# skic2 – SKI2 homolog, superkiller viralicidic activity 2-like, Danio rerio

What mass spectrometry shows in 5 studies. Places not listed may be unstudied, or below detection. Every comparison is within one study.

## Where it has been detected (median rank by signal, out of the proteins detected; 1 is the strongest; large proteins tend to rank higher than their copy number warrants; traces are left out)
- embryo — no. 2400 of 5700 (2 studies, 1500 to 3200)
- sperm — no. 2700 of 4700 (1 study)
- liver — no. 3000 of 5200 (1 study)
- PAC2 cells — no. 3800 of 6400 (1 study)